# clpP1, ATP-dependent Clp protease proteolytic subunit 1 in Mycobacterium tuberculosis

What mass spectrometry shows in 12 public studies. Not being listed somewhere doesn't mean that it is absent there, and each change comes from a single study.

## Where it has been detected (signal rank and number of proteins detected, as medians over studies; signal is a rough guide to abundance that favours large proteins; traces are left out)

- cultured cells — #200 of 2000 (11 studies, middle half 120 to 320)

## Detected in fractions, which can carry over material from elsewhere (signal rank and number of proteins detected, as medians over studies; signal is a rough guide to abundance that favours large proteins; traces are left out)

- cultured cells, culture medium — #80 of 760 (2 studies, 68 to 92)

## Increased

- acid stress pH 4.5 vs pH 6.5 [culture filtrate of Mycobacterium tuberculosis clinical isolate S169 cultures]: 5.4-fold (n=3)